## lrpap1 (Low density lipoprotein receptor-related protein-associated protein 1), Danio rerio [Q7ZW96]

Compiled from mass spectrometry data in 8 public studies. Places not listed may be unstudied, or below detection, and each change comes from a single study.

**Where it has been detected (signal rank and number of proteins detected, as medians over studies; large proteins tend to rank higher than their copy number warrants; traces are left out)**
• larval trunk; #900 of 5700 (1 study)
• liver; #1100 of 5200 (1 study)
• PAC2 cells; #1400 of 6400 (1 study)
• endothelial cells; #850 of 2000 (1 study)
• sperm; #1800 of 4700 (1 study)
• atrium; #1900 of 5300 (1 study)
• ventricle; #2400 of 5000 (1 study)
• eye; #1900 of 2700 (1 study)
• larva; #2900 of 6000 (1 study)